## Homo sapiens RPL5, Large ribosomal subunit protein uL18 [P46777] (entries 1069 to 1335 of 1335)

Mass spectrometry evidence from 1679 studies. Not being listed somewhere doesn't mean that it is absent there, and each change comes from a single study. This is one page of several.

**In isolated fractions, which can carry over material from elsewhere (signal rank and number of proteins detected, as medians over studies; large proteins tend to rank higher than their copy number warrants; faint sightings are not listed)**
HEK293T cells, mitoribosomes	rank 150 of 580 (1 study)
NCCIT cells, membranes	rank 360 of 3400 (1 study)
SK-N-BE(2)-C cells, plasma membrane	rank 440 of 4900 (1 study)
foreskin fibroblasts, nucleus	rank 420 of 4500 (1 study)
cardiac progenitor cells, extracellular vesicles	rank 190 of 880 (1 study)
induced pluripotent stem cells, mitochondria-enriched membranes	rank 370 of 3300 (1 study)
adipocytes, mitochondria	rank 290 of 2000 (1 study)
brain microvascular endothelial cells, extracellular vesicles (Homo sapiens with Escherichia coli)	rank 220 of 1200 (1 study)
H522 cells, culture medium	rank 230 of 1300 (1 study)
HNSCC cell lines, culture medium	rank 350 of 3000 (1 study)
MIHA cells, extracellular vesicles	rank 280 of 1800 (1 study)
umbilical vein endothelial cells, mitochondria (Homo sapiens with Acinetobacter baumannii)	rank 340 of 2600 (1 study)
naive pluripotent stem cells, chromatin	rank 500 of 5600 (1 study)
glioblastoma cells, mitochondria-associated membranes	rank 580 of 7500 (1 study)
ARH-77 cells, cell surface	rank 340 of 2500 (1 study)
Ewing sarcoma xenograft tumors, plasma membrane (Homo sapiens with Mus musculus)	rank 290 of 1800 (1 study)
stem cells from human exfoliated deciduous teeth, culture medium	rank 320 of 2100 (1 study)
BJ fibroblasts, protein aggregates	rank 260 of 1500 (1 study)
U2OS cells, nucleus	rank 330 of 2300 (2 studies, 110 to 550)
vascular smooth muscle cells, extracellular vesicles	rank 330 of 2300 (2 studies, 120 to 540)
stomach, ultrafiltrate below 10 kDa	rank 290 of 1700 (1 study)
fibroblasts, mitochondria-enriched membranes	rank 390 of 3100 (1 study)
brain microvascular endothelial cells, extracellular vesicles	rank 280 of 1500 (3 studies, 220 to 350)
COLO 205 cells, culture medium	rank 340 of 2200 (1 study)
SH-SY5Y cells, cell surface	rank 340 of 2300 (1 study)
HEK293T cells, mitochondria	rank 380 of 2800 (3 studies, 360 to 740)
HEK293T cells, culture medium	rank 280 of 1600 (1 study)
RL95-2 cells, extracellular vesicles	rank 280 of 1400 (1 study)
fibroblasts, cytosol (Homo sapiens with Murine respirovirus)	rank 560 of 5900 (1 study)
ASC52telo cells, extracellular vesicles	rank 440 of 3700 (1 study)
HL-60 cells, SMA-resistant membranes	rank 270 of 1400 (1 study)
HS-5 cells, culture medium	rank 320 of 1900 (1 study)
CD4+ T cells, extracellular vesicles	rank 230 of 1000 (1 study)
fibroblasts, cytosol	rank 590 of 6100 (1 study)
NCI-H2081 cells, culture medium	rank 290 of 1400 (1 study)
SH-SY5Y cells, extracellular neuromelanin-like granules	rank 330 of 1900 (1 study)
H1650 cells, culture medium	rank 210 of 730 (1 study)
HCT116 cells, culture medium	rank 380 of 2400 (2 studies, 210 to 550)
K562 cells, lysosomal insoluble fraction	rank 470 of 3600 (1 study)
fibroblasts, mitochondria	rank 380 of 2300 (1 study)
induced pluripotent stem cells, culture medium	rank 320 of 1600 (1 study)
HEK293 cells, mitochondria	rank 470 of 3400 (5 studies, 220 to 480)
H1703 cells, culture medium	rank 270 of 1100 (1 study)
ARPE-19 cells, early endosomes	rank 410 of 2600 (1 study)
SEM cells, cell surface	rank 400 of 2400 (1 study)
SW480 cells, culture medium	rank 500 of 3700 (2 studies, 350 to 650)
REH cells, cell surface	rank 390 of 2300 (1 study)
skin, cellular extract	rank 320 of 1500 (1 study)
IMR-90 cells, lysosomes	rank 300 of 1300 (1 study)
Man-13 embryonic stem cells, culture medium	rank 400 of 2300 (1 study)
A431 cells, culture medium	rank 280 of 1100 (1 study)
cerebral cortex, sarkosyl-insoluble fraction	rank 360 of 1800 (1 study)
circulating angiogenic cells, culture medium	rank 280 of 1100 (1 study)
SU-DHL-5 cells, chromatin	rank 500 of 3400 (1 study)
HL-60 cells, nucleus	rank 340 of 1600 (2 studies, 230 to 460)
Jurkat cells, SMA-resistant membranes	rank 330 of 1500 (1 study)
MHCC97L cells, extracellular vesicles	rank 330 of 1500 (1 study)
breast cancer cell lines, culture medium	rank 330 of 1500 (1 study)
SUIT-2 cells, culture medium	rank 380 of 1900 (1 study)
frontal cortex, aggregate-depleted supernatant	rank 340 of 1500 (1 study)
LS1034 cells, culture medium	rank 660 of 5700 (1 study)
virions (Human betaherpesvirus 5 with Homo sapiens)	rank 420 of 2300 (2 studies, 180 to 660)
NB-EBC1 cells, plasma membrane	rank 630 of 5000 (1 study)
monocyte-derived macrophages, culture medium	rank 270 of 930 (1 study)
RPE1 cells, chromatin	rank 610 of 4600 (1 study)
TOM-1 cells, cell surface	rank 440 of 2300 (1 study)
HD-MB03 cells, nucleus	rank 430 of 2200 (1 study)
LN-308 cells, culture medium	rank 300 of 1100 (1 study)
substantia nigra pars compacta, neuromelanin granules	rank 320 of 1200 (1 study)
brain microvessels, microvessels	rank 380 of 1600 (1 study)
1411H cells, culture medium	rank 300 of 990 (1 study)
MOLM-13 cells, mitochondria	rank 430 of 2100 (1 study)
HEK293 cells, nucleus	rank 330 of 1200 (1 study)
U2OS cells, mitochondria-enriched membranes	rank 600 of 3900 (1 study)
3D bone model, culture medium	rank 460 of 2300 (1 study)
MDA-MB-231 cells, culture medium	rank 510 of 2700 (3 studies, 270 to 520)
K562 cells, mitochondria	rank 550 of 3100 (1 study)
retina, lysis buffer extract	rank 650 of 4400 (1 study)
HEK293 cells, culture medium	rank 430 of 1900 (2 studies, 340 to 510)
MDA-MB-231 cells, sheddome supernatant	rank 450 of 2100 (1 study)
SUP-B15 cells, cell surface	rank 480 of 2300 (1 study)
MHCCLM3 cells, extracellular vesicles	rank 380 of 1500 (1 study)
Caco-2 cells, culture medium	rank 460 of 2100 (2 studies, 420 to 490)
trophectoderm stem cells, extracellular vesicles	rank 480 of 2300 (1 study)
angular gyrus, sarkosyl-insoluble fraction	rank 890 of 7500 (1 study)
fetal cortex cerebroids, soluble ECM fraction	rank 540 of 2800 (1 study)
iPSC-derived cortical neurons, insoluble fraction	rank 580 of 3200 (1 study)
HepG2 cells, mitochondria	rank 430 of 1700 (1 study)
breast adipose tissue, extracellular vesicles	rank 510 of 2300 (1 study)
A549 cells, early endosomes (Homo sapiens with Influenza A virus)	rank 930 of 7400 (1 study)
MDA-MB-468 cells, culture medium	rank 530 of 2400 (1 study)
fibroblasts, culture medium	rank 460 of 1700 (1 study)
PLB-985 cells, extracellular vesicles	rank 430 of 1500 (1 study)
U2OS cells, mitochondrial membranes	rank 670 of 3600 (1 study)
HPDE cells, culture medium	rank 500 of 2000 (1 study)
metastatic melanoma tissue, extracellular vesicles	rank 890 of 6000 (1 study)
ascites, extracellular vesicles	rank 560 of 2400 (2 studies, 430 to 690)
spinal cord, synaptoneurosomes	rank 870 of 5500 (1 study)
bronchial epithelial cells, mucus	rank 740 of 4000 (1 study)
pancreatic stellate cells, cell surface	rank 500 of 1800 (1 study)
Caco-2 cells, extracellular vesicles	rank 490 of 1700 (1 study)
primary NK cells, extracellular vesicles	rank 500 of 1700 (1 study)
MDA-MB-231 cells, membranes	rank 800 of 4300 (1 study)
MCF10A cells, extracellular vesicles	rank 570 of 2100 (1 study)
A549 cells, culture medium	rank 670 of 2900 (2 studies, 200 to 1200)
lung adenocarcinoma cell lines, membranes	rank 590 of 2200 (1 study)
iPSC-derived motor neurons, synaptosomes	rank 730 of 3300 (1 study)
bone marrow mesenchymal stromal cells, culture medium	rank 560 of 1900 (1 study)
PANC-1 cells, extracellular vesicles	rank 660 of 2500 (1 study)
brain, sarkosyl-insoluble fraction	rank 660 of 2500 (1 study)
nasal epithelial cells, mucus	rank 840 of 4000 (1 study)
retinal pigment epithelium, mitochondria-enriched fraction	rank 860 of 4100 (1 study)
lung, soluble fraction	rank 640 of 2300 (1 study)
liver, RIPA-soluble fraction	rank 660 of 2200 (1 study)
plasma cells, cell surface	rank 850 of 3500 (1 study)
colorectal cancer organoids, culture medium	rank 900 of 3700 (1 study)
NCI-H358 cells in decellularized lung scaffold, extracellular matrix extract (Homo sapiens with Rattus norvegicus)	rank 810 of 3000 (1 study)
angular gyrus, Sarkosyl-soluble fraction	rank 960 of 4000 (1 study)
HUVEC, culture medium	rank 880 of 3100 (1 study)
cerebral cortex, synaptoneurosomes	rank 1300 of 5400 (1 study)
A549 cells, late endosomes (Homo sapiens with Influenza A virus)	rank 1500 of 7200 (1 study)
LNCaP cells, extracellular vesicles	rank 1100 of 3800 (1 study)

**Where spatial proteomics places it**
ribosome	Flp-In 293 cells, U2OS cells, SGBS adipocytes, THP-1 cells, iNeurons, CFBE41o- cells

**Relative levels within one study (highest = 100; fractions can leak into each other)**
induced pluripotent stem cells 100, neural progenitor cells 50, cortical neurons 32
RS4;11 cells cell surface 100, EBV B lymphoblastoid cells cell surface 88, BV-173 cells cell surface 71, KOPN-8 cells cell surface 65, down to SUP-B15 cells cell surface 36
SIG-M5 cells 100, U-937 cells 97, OCI-AML2 cells 93, HEL92.1.7 cells 88, down to ML-2 cells 47
fractions of trophectoderm stem cells: nanovesicles 100, whole 83, extracellular vesicles 48
SW1990 cells 100, MIA PaCa-2 cells 49, PANC-1 cells 45, Panc 10.05 cells 44, down to HPAC cells 28
pancreatic stellate cells 100, PANC-1 and stellate cell co-culture 19, PANC-1 cells 14
pancreatic stellate cells 100, PANC-1 cells 25, PANC-1 and stellate cell co-culture 24
bone marrow reticulocytes 100
fractions of HEK293T cells: microsomes 100, whole 23, REEP5-positive ER membrane vesicles 9
fractions of HEK293T cells: microsomes 100, SEC61b-positive ER membrane vesicles 33, whole 20
fractions of MDA-MB-231 cells: small extracellular vesicles 100, blebbisomes 52, large extracellular vesicles 45, motile vesicles 32

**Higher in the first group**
human 22Rv1 prostate cancer cells; PeS-9 (4 µM, 48 h) vs DMSO vehicle: 1.8× (n=3)
human A375 melanoma cells; riboflavin-deficient vs 1 µM riboflavin medium, 96 h: 1.6× (n=5)
human A375 melanoma cells; riboflavin-deficient vs 1 µM riboflavin medium, 144 h: 1.7× (n=5)
primary B cells isolated from human peripheral blood and cultured; EBV infection (2 days) vs uninfected: 1.4× (n=3)
primary B cells isolated from human peripheral blood and cultured; EBV infection (4 days) vs uninfected: 1.5× (n=3)
primary B cells isolated from human peripheral blood and cultured; EBV infection (7 days) vs uninfected: 1.4× (n=3)
primary B cells isolated from human peripheral blood and cultured; EBV infection (14 days) vs uninfected: 1.3× (n=3)
human Calu-3 cells; SARS-CoV-2 infection (24 h) vs mock: 1.3× (n=3)
primary chronic lymphocytic leukemia B cells from peripheral blood of patients, cultured ex vivo; 96 h after BCR stimulation vs before stimulation: 4.2× (n=6)
extracellular vesicles isolated from the interstitium of human colon tissue; colon tumour vs non-tumour mucosa: 1.8× (n=10)
immature hepatocytes (day 16 of differentiation) derived from human embryonic stem cells; HNF4A DNA-binding domain deletion vs wild type, at day 16: 1.6× (n=4)
infrarenal abdominal aorta tissue from human adults; aneurysm tissue without thrombus vs control aorta: 1.9× (n=5)
formalin-fixed paraffin-embedded kidney explant tissue from humans; diabetic kidney disease vs non-diseased kidney: 1.7× (n=5)
RIPA-insoluble protein fraction of human liver tissue; severe alcohol-related hepatitis vs healthy liver: 15× (n=11)
RIPA-insoluble protein fraction of human liver tissue; severe alcohol-related hepatitis vs alcohol-related cirrhosis: 2.9× (n=11)
laser-microdissected cells from FFPE lymph node tissue of a patient with composite lymphoma; classical Hodgkin lymphoma cells vs small lymphocytic lymphoma cells: 2.2× (n=4, technical repeats)
human induced pluripotent stem cell-derived retinal pigment epithelium monolayers; 48 h after enzymatic dissociation vs undissociated monolayer: 1.4× (n=3)
skin biopsies of human volunteers and psoriasis patients; lesional vs normally looking skin of psoriasis patients: 1.5× (n=5)
full-thickness skin biopsies from leg wounds of healthy older adults; 7 days after wounding vs 1 day after wounding: 1.4× (n=14)
sputum of people with cystic fibrosis; ELX/TEZ/IVA treatment vs baseline before treatment: 3.3× (n=23)

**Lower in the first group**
extracellular vesicles isolated from human amniotic fluid; term vs second trimester gestation: 2.1× (n=6)
brain organoids derived from human induced pluripotent stem cells; prototypic OROV BeAn infection vs mock: 2.5× (n=3)
brain organoids derived from human induced pluripotent stem cells; novel reassortant OROV infection vs mock: 2.1× (n=3)
chronically stimulated human primary CD8+ T cells expanded in culture; TWS119 (7 µmol/L) vs DMSO: 2.8× (n=3)
human cerebral organoids derived from stem cells; day 43 vs day 0 of differentiation: 1.5× (n=4)
human cerebral organoids derived from stem cells; day 70 vs day 0 of differentiation: 1.8× (n=4)
human cerebral organoids derived from stem cells; day 120 vs day 0 of differentiation: 1.9× (n=4)
cortical neurons differentiated from human induced pluripotent stem cells vs neural progenitor cells differentiated from human induced pluripotent stem cells; neurons vs neural progenitor cells: 1.5× (n=6)
10-week cortical organoids differentiated from human induced pluripotent stem cells vs human induced pluripotent stem cells (UCLiOO017-A-1 line); cortical organoids (IDMA medium) vs undifferentiated iPSCs: 2.7× (n=3)
10-week cortical organoids differentiated from human induced pluripotent stem cells vs human induced pluripotent stem cells (UCLiOO017-A-1 line); cortical organoids (BrainPhys medium) vs undifferentiated iPSCs: 4.5× (n=3)
cultured human cells; FBL knockdown vs scrambled control, 96 h: 1.4× (n=3)
human neural stem cells differentiated in culture for 14 days vs human neural stem cells in culture; 14 days of differentiation (PBS) vs undifferentiated: 1.6× (n=3)
human neocortex-derived neuroepithelial stem cell cultures; 90 days of differentiation vs undifferentiated stem cells: 1.7× (n=3)
human neocortex-derived neuroepithelial stem cell cultures; 120 days of differentiation vs undifferentiated stem cells: 1.7× (n=2)
human DLD-1 colorectal cancer cells; WEHI-092 (10 µM, 6 h) vs DMSO: 1.5× (n=5)
human DLD-1 colorectal adenocarcinoma cells; WEHI-092 (6 h) vs DMSO: 1.5× (n=5)
crude chromatin fraction of human HEK293 cells; heat shock vs control: 1.8× (n=3)
lysosomes purified from human HEK293T cells; LYSET knockout vs wild type: 2.2× (n=3)
human induced pluripotent stem cells undergoing hepatogenic differentiation; day 12 of HC3X differentiation vs day 0 undifferentiated: 2.1× (n=4)
human induced pluripotent stem cells undergoing hepatogenic differentiation; day 20 of HC3X differentiation vs day 0 undifferentiated: 2.4× (n=4)
human imBMEP-A immortalized bone marrow erythroid progenitor cells; day 7 vs day 0 of differentiation: 2.4× (n=8)
human hiPSC-derived Ngn2-induced neurons vs human hiPSCs; Ngn2-induced neurons (18 days) vs hiPSCs: 3.4× (n=2)
H9 human embryonic stem cells differentiating into induced neurons by NGN2 induction; day 4 vs day 0 of neuronal differentiation: 1.5× (n=2)
H9 human embryonic stem cells differentiating into induced neurons by NGN2 induction; day 6 vs day 0 of neuronal differentiation: 1.7× (n=2)
H9 human embryonic stem cells differentiating into induced neurons by NGN2 induction; day 8 vs day 0 of neuronal differentiation: 1.7× (n=2)
H9 human embryonic stem cells differentiating into induced neurons by NGN2 induction; day 10 vs day 0 of neuronal differentiation: 1.8× (n=2)
H9 human embryonic stem cells differentiating into induced neurons by NGN2 induction; day 12 vs day 0 of neuronal differentiation: 1.9× (n=2)
human iPSC-derived NGN2-induced glial-free excitatory neurons (igNeurons) differentiated from iPSCs; 9 days of differentiation vs undifferentiated iPSCs: 3.4× (n=3)
human iPSC-derived NGN2-induced glial-free excitatory neurons (igNeurons) differentiated from iPSCs; day 40 neurons vs undifferentiated iPSCs: 5.6× (n=3)
human iPSC-derived cells carrying doxycycline-inducible NGN2, cultured feeder-free; day 7 of neuronal induction vs undifferentiated iPSCs: 2.4× (n=3)
human iPSC-derived cells carrying doxycycline-inducible NGN2, cultured feeder-free; day 14 of neuronal induction vs undifferentiated iPSCs: 2.9× (n=3)
human induced pluripotent stem cells 201B7 vs human dermal fibroblasts HDF1388 in culture; iPSC 201B7 vs parental dermal fibroblasts: 2× (n=3)
human induced pluripotent stem cells differentiated into keratinocytes in culture; day 17 of differentiation vs day 0: 1.8× (n=5)
human KOLF2.1J iPSCs differentiated into neurons in culture; day 3 of neuronal differentiation vs undifferentiated iPSCs: 1.5× (n=5)
human KOLF2.1J iPSCs differentiated into neurons in culture; day 7 of neuronal differentiation vs undifferentiated iPSCs: 1.9× (n=5)
human KOLF2.1J iPSCs differentiated into neurons in culture; day 10 of neuronal differentiation vs undifferentiated iPSCs: 2.2× (n=5)
human KOLF2.1J iPSCs differentiated into neurons in culture; day 14 of neuronal differentiation vs undifferentiated iPSCs: 2.6× (n=5); this study has 2 more such comparisons
human NGN3-inducible iPSC-derived neurons (NGN3m line) differentiated in culture; day 5 vs day 0 of doxycycline-induced NGN3 differentiation: 1.6× (n=3)
human Ff-I01 iPSCs differentiated into hepatocyte-like cells in 2D culture; day 7 of differentiation vs day 0 iPSCs: 2× (n=3)
human Ff-I01 iPSCs differentiated into hepatocyte-like cells in 2D culture; day 9 of differentiation vs day 0 iPSCs: 1.4× (n=3)
human Ff-I01 iPSCs differentiated into hepatocyte-like cells in 2D culture; day 11 of differentiation vs day 0 iPSCs: 1.4× (n=3)
human Ff-I01 iPSCs differentiated into hepatocyte-like cells in 2D culture; day 13 of differentiation vs day 0 iPSCs: 1.5× (n=3)
human jejunal enteroids derived from adult stem cells; apical-out suspension culture vs Matrigel culture, both in differentiation medium for 6 days: 1.6× (n=4)
culture medium of human kidney PDGFRβ+ mesenchymal cells; TGF-β1 (96 h) vs untreated: 1.4× (n=3)
immortalized human KM155C25 skeletal muscle satellite cells; differentiation day 1 (24 h) vs proliferating myoblasts (day -1): 1.3× (n=3)
immortalized human KM155C25 skeletal muscle satellite cells; differentiation day 2 (48 h) vs proliferating myoblasts (day -1): 1.4× (n=3)
immortalized human KM155C25 skeletal muscle satellite cells; differentiation day 3 (72 h) vs proliferating myoblasts (day -1): 1.7× (n=3)
immortalized human KM155C25 skeletal muscle satellite cells; differentiation day 4 (96 h) vs proliferating myoblasts (day -1): 1.7× (n=3)
human LUHMES cells differentiated towards neurons in culture; day 15 of differentiation vs day 0, wild type: 2.4× (n=3)
human MDA-MB-231 breast cancer cells; palbociclib (7 days) vs DMSO, in serum-containing medium: 1.7× (n=2)
human MDA-MB-231 breast cancer cells; palbociclib (7 days) vs DMSO, serum-free medium for the last 24 h: 1.4× (n=3)
extracellular vesicles secreted by human MOLM-14 acute myeloid leukemia cells; 100 nM crenolanib vs DMSO control: 1.9× (n=3)
extracellular vesicles secreted by human MOLM-14 acute myeloid leukemia cells; 10 nM crenolanib plus 50 nM HPI-1 vs DMSO control: 1.8× (n=3)
neural progenitor cells differentiated from human induced pluripotent stem cells vs human induced pluripotent stem cells; neural progenitor cells vs pluripotent stem cells: 1.8× (n=6)
3D neural stem cell spheroids derived from human SBAD2 iPSCs by neural induction vs human SBAD2 induced pluripotent stem cells; day 21 neural stem cells vs day 0 iPSCs: 2.1× (n=5)
formalin-fixed paraffin-embedded pancreas tissue from people; acinar cell carcinoma vs normal: 1.7× (n=9)
formalin-fixed paraffin-embedded pancreas tissue from people; pancreatoblastoma vs normal: 2.3× (n=9)
formalin-fixed paraffin-embedded pancreas tissue from people; pancreatic ductal adenocarcinoma vs normal: 2.8× (n=9)
human PaTu-8902 pancreatic cancer cells; 500 nM brequinar (7 days) vs DMSO: 1.5× (n=3)
human PaTu-8902 pancreatic cancer cells; 5 uM brequinar (7 days) vs DMSO: 2× (n=3)
human PaTu-8988T pancreatic cancer cells; 5 uM brequinar (24 h) vs DMSO: 1.4× (n=3)
human prostate cancer cells; PDIA1 knockdown vs scrambled control: 3.3× (n=5)
human SH-SY5Y neuroblastoma cells; differentiated vs undifferentiated, wild type: 1.6× (n=3)
human SH-SY5Y neuroblastoma cells; retinoic acid in 10% FBS for 6 days vs undifferentiated: 1.8× (n=3)
human SH-SY5Y neuroblastoma cells; retinoic acid then retinoic acid plus TPA in 10% FBS for 6 days vs undifferentiated: 1.8× (n=3)
human SH-SY5Y neuroblastoma cells; retinoic acid in 3% FBS for 6 days vs undifferentiated: 1.7× (n=3)
human SH-SY5Y neuroblastoma cells; retinoic acid then retinoic acid plus TPA in 3% FBS for 6 days vs undifferentiated: 1.6× (n=3)
sonicate fluid from arthroplasty components removed at revision surgery from people; periprosthetic joint infection vs non-infectious arthroplasty failure: 1.7× (n=24)
human SW620 colorectal cancer cells; oxaliplatin vs untreated, both with scramble siRNA: 2.1× (n=3)
human SW620 colorectal cancer cells; oxaliplatin vs untreated, both with OGT knockdown: 2.6× (n=3)
culture supernatant of human THP-1 cells; TNF plus cycloheximide (24 h) vs before treatment: 1.9× (n=4)
human U1 promonocytic cells latently infected with HIV-1; DON vs untreated: 1.4× (n=3)
human U1 promonocytic cells latently infected with HIV-1; DON plus prostratin vs untreated: 1.4× (n=3)
human U937 promonocytic cells; DON vs untreated: 1.3× (n=3)
human U937 promonocytic cells; DON plus prostratin vs untreated: 1.4× (n=3)
human WaGa Merkel cell carcinoma cells; TA shRNA knockdown vs no knockdown, both with doxycycline for 9 days: 1.6× (n=3)
human WI-38 fibroblast cells; aging vs control: 1.3×

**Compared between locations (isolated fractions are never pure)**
Homo sapiens A549 cells; late vs early endosomes, infected without amphotericin B: 1.8× lower (n=3)
Homo sapiens; primary adipocytes vs stromal vascular fraction: 1.5× higher (n=7)
extracellular vesicles isolated by density gradient from postmortem brain tissue of individuals with Alzheimer's disease; density fraction 7 (mitochondria-enriched EVs) vs fraction 4 (endo-lysosomal-enriched EVs): 1.7× higher (n=8)
washed milk fat globules from human breast milk; milk fat globule membrane fraction vs intact milk fat globules: 2.1× lower (n=12)
Homo sapiens cardiac progenitor cells extracellular vesicles; P1 subpopulation vs unfractionated bulk sEVs: 2.7× lower (n=4)
Homo sapiens cardiac progenitor cells extracellular vesicles; P2 subpopulation vs unfractionated bulk sEVs: 3× lower (n=4)
Homo sapiens CD4+ T cells; nucleus vs cytosol, resting cells: 1.7× lower (n=3)
Homo sapiens CD4+ T cells; membrane/organelle fraction vs cytosol, resting cells: 1.7× lower (n=3)
cortical brain tissue of healthy adult humans; isolated cerebral vessels vs bulk cortical tissue: 1.7× higher (n=4)
Homo sapiens cultured cells; nucleus vs cytoplasm in mock-infected cells: 2.7× higher (n=4)
conditioned medium of human DiFi colorectal cancer cells; exomeres vs extracellular vesicle pellet, 2D culture: 4.6× lower (n=3)
conditioned medium of human DiFi colorectal cancer cells; supermeres vs extracellular vesicle pellet, 2D culture: 6.1× lower (n=3)
conditioned medium of human DiFi colorectal cancer cells; exomeres vs extracellular vesicle pellet, 3D culture: 3.9× lower (n=3)
conditioned medium of human DiFi colorectal cancer cells; supermeres vs extracellular vesicle pellet, 3D culture: quantified only in EV pellet 3D (n=3)
conditioned medium of human DiFi colorectal cancer cells grown in a 3D hollow-fiber bioreactor; non-vesicular fraction vs small EVs: quantified only in Non-vesicular (n=4)
Homo sapiens; fibroblasts vs iPSCs: 1.4× lower (n=3)
Homo sapiens HEK293F cells; nuclear fraction vs cytoplasmic fraction: 1.7× lower (n=4)
human HEK293T cells expressing cleavable epitope-tagged REEP5; microsomes vs cell lysate: 4.1× higher (n=3)
human HEK293T cells expressing cleavable epitope-tagged SEC61b; microsomes vs cell lysate: 4.8× higher (n=3)
extracellular vesicles from conditioned medium of human Jurkat cells; 30,000 g pellet vs 10,000 g pellet: 1.6× lower (n=3)
Homo sapiens; low-density vs normal-density neutrophils, both from G-CSF-treated donors: 2.2× higher (n=6)
Homo sapiens; low-density vs normal-density neutrophils, both after surgery: 3.1× higher (n=4)
extracellular vesicles from human MDA-MB-231 breast cancer cells; MoVes vs small EVs: 3× lower (n=3)
human neural stem cells; nucleus vs whole cell input: 1.6× lower (n=4)
human neural stem cells; nucleus vs cytosol: 1.6× lower (n=4)
Homo sapiens; islets vs exocrine tissue, non-pregnant: 2.3× lower (n=6)
Homo sapiens; RKO cells vs iPSCs: 1.3× lower (n=3)
Homo sapiens; SCC-25 cells vs HSC-6 cells: 1.6× higher (n=3)
Homo sapiens; skull vs pelvis: 1.8× lower (n=15)
human SW480 colorectal cancer cells; small extracellular vesicles vs cell lysate: 7.3× lower (n=3)
human SW480 colorectal cancer cells; large extracellular vesicles vs cell lysate: 4.2× lower (n=3)
human SW620 colorectal cancer cells; small extracellular vesicles vs cell lysate: 49× lower (n=3)
human SW620 colorectal cancer cells; large extracellular vesicles vs cell lysate: 6.5× lower (n=3)
Homo sapiens; fibroblast-like synoviocytes vs mesenchymal stromal cells: 1.7× lower (n=5)
Homo sapiens trophectoderm stem cells; extracellular vesicles vs whole cell lysate: 1.5× lower (n=6)

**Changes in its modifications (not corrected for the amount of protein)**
K276 acetylation (P46777): human HAP1 cells; MS-275 (3 µM, 24 h) vs untreated: 1.4× higher (n=3)